**Yersinia pestis rplC Large ribosomal subunit protein uL3**

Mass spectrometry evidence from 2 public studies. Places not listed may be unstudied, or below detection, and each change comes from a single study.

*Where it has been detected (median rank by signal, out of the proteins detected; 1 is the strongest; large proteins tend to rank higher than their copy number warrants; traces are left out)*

* cultured cells; rank 23 of 1600 (1 study)
* flea proventriculus (Yersinia pestis with Xenopsylla cheopis); rank 460 of 1300 (1 study)

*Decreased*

* hdfR deletion vs wild type, grown at 37 °C — Yersinia pestis KIM10+ grown in LB broth at 37 °C to mid-exponential phase — 2.5× (n=5)